# Fndc8, Fibronectin type III domain-containing 8 in Rattus norvegicus

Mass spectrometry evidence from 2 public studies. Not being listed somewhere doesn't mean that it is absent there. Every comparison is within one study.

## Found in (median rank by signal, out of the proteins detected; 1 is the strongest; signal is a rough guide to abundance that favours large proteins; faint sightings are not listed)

* spermatids: no. 1800 of 4200 (1 study)
* spermatocytes: no. 1900 of 4300 (1 study)
* testis: no. 3800 of 5600 (1 study)